# Shroom family member 2 (SHROOM2) in Sus scrofa

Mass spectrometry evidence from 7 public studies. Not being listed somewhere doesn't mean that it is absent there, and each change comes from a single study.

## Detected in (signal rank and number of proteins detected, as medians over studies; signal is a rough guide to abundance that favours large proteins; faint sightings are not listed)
pancreas; no. 2100 of 6500 (2 studies, 1900 to 2300)
cerebral cortex; no. 2200 of 4600 (1 study)
lung; no. 2500 of 4600 (1 study)
liver; no. 3400 of 5600 (1 study)
lung; no. 4000 of 6100 (1 study)
pancreatic ductal organoids; no. 4800 of 8300 (1 study)